# Vitis vinifera VIT_04s0044g01110 – Alcohol dehydrogenase 1

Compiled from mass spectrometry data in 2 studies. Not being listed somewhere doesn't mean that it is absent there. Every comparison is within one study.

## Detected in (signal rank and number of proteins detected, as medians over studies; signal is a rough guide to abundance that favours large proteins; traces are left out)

- berry skin: no. 200 of 1000 (1 study)
- berry skin (Vitis vinifera with Vitis berlandieri with Vitis riparia): no. 250 of 1000 (1 study)

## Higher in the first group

- veraison vs pre-veraison — berry mesocarp of Niagara Rosada grapevine — 15-fold (n=3)
- post-veraison vs pre-veraison — berry mesocarp of Niagara Rosada grapevine — 19-fold (n=3)